# ATP synthase subunit s, mitochondrial (C05C8.1) in Caenorhabditis elegans [O16314]

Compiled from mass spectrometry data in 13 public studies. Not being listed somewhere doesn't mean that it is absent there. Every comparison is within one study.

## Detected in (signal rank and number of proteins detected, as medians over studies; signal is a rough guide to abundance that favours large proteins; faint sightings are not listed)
dauer larva — rank 1200 of 3100 (1 study)
whole organism — rank 1800 of 4300 (4 studies, 1200 to 2200)
young adult — rank 2300 of 4900 (1 study)
whole animal — rank 2700 of 5000 (3 studies, 2300 to 3600)
whole body — rank 2800 of 5100 (3 studies, 2500 to 3000)

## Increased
adult day 10 vs adult day 1, in single whole adult Caenorhabditis elegans worms: 1.7× (n=10)
adult day 5 vs adult day 1, in single whole adult Caenorhabditis elegans worms: 1.9× (n=11)

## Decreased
L3 larvae (exiting dauer) vs dauer larvae, in whole daf-2(e1370) mutant Caenorhabditis elegans larvae: 30× (n=3)